Zea mays LOC100282431 Peroxidase

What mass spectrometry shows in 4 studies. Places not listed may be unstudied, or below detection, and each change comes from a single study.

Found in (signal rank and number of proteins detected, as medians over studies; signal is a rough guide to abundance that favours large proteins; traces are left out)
• root (Zea mays with Herbaspirillum seropedicae) [no. 100 of 1000 (1 study)]
• root [no. 330 of 2200 (3 studies, 300 to 570)]

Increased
• drought (40% field capacity) vs ambient moisture (80% field capacity), both with autoclaved inoculum [roots of greenhouse-grown maize plants inoculated with Andropogon virginicus soil rhizobiota]: 2× (n=3)
• live vs autoclaved Andropogon inoculum, both under ambient moisture [roots of greenhouse-grown maize plants inoculated with Andropogon virginicus soil rhizobiota]: 2.9× (n=3)